Title: Oryctolagus cuniculus A0A5F9D756 – Hemoglobin subunit gamma

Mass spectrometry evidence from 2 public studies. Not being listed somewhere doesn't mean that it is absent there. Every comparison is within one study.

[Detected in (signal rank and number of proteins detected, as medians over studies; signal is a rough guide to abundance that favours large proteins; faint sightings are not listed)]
  liver — no. 23 of 1100 (1 study)
  liver (Oryctolagus cuniculus with Rabbit haemorrhagic disease virus) — no. 73 of 1200 (1 study)
  heart left ventricle — no. 670 of 4300 (1 study)